## Hsp70-Hsp90 organizing protein 1 (HOP1), Glycine max

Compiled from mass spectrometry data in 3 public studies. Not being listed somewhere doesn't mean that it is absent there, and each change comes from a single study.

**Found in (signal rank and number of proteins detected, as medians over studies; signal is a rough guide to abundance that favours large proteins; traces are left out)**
- leaf — #1200 of 7200 (1 study)
- tofu — #670 of 1300 (1 study)
- seed — #2000 of 3500 (1 study)